# Vitis vinifera VIT_04s0008g03050 – acetylglutamate kinase

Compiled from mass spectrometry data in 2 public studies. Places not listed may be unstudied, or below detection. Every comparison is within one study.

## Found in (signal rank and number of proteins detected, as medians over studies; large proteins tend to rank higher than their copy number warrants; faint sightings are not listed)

  leaf (Vitis vinifera with Grapevine red blotch virus) — #530 of 3000 (1 study)
  leaf — #570 of 2900 (1 study)
  berry mesocarp — #570 of 1400 (1 study)
  leaf petiole (Vitis vinifera with Grapevine red blotch virus) — #1000 of 4000 (1 study)
  young leaf — #930 of 2400 (1 study)
  leaf petiole — #1200 of 3900 (1 study)
  young leaf (Vitis vinifera with Grapevine red blotch virus) — #1000 of 2400 (1 study)

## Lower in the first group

  veraison vs pre-veraison, in berry mesocarp of Niagara Rosada grapevine: 4.4x (n=3)
  post-veraison vs pre-veraison, in berry mesocarp of Niagara Rosada grapevine: 6.8x (n=3)